== Sumo4 – Small ubiquitin-related modifier in Rattus norvegicus ==

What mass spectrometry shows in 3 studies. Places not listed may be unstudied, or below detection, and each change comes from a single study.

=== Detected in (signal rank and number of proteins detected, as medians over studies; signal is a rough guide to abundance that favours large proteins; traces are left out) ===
  heart primordium	#370 of 7200 (1 study)
  primitive heart tube	#620 of 7100 (1 study)
  heart left ventricle	#1900 of 3300 (1 study)
  neurointermediate lobe of pituitary	#4200 of 6800 (1 study)